**COX6A1 (Cytochrome c oxidase subunit), Sus scrofa**

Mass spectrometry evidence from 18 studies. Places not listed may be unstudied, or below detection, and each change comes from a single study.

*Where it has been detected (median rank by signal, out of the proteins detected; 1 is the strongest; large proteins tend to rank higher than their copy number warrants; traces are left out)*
lung: rank 160 of 920 (1 study)
cerebral cortex: rank 510 of 4600 (1 study)
sperm: rank 320 of 1700 (1 study)
glomerulus: rank 320 of 1400 (1 study)
oocytes: rank 530 of 1700 (1 study)
left atrium: rank 980 of 5200 (1 study)
right atrium: rank 1000 of 5200 (1 study)
sperm: rank 620 of 1800 (1 study)
heart left ventricle: rank 980 of 3500 (1 study)
pancreas: rank 1600 of 6500 (2 studies, 1100 to 2100)
liver: rank 890 of 1900 (1 study)
caudate nucleus: rank 1600 of 5100 (1 study)
lung: rank 1800 of 6100 (1 study)
right ventricle: rank 1600 of 5000 (1 study)
kidney: rank 1500 of 3300 (1 study)
lung lower lobe: rank 1500 of 3200 (1 study)
left ventricle: rank 1900 of 5000 (1 study)
heart: rank 1300 of 2400 (1 study)
endometrium: rank 2300 of 5100 (1 study)
longissimus dorsi muscle: rank 2900 of 5100 (1 study)
pancreatic ductal organoids: rank 4300 of 8300 (1 study)

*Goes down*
6 months vs 0 months old, large-body Lijiang pigs, in longissimus dorsi muscle of large-body Lijiang pigs: 2× (n=3)
6 months vs 0 months old, small-body Lijiang pigs, in longissimus dorsi muscle of small-body Lijiang pigs: 2.7× (n=3)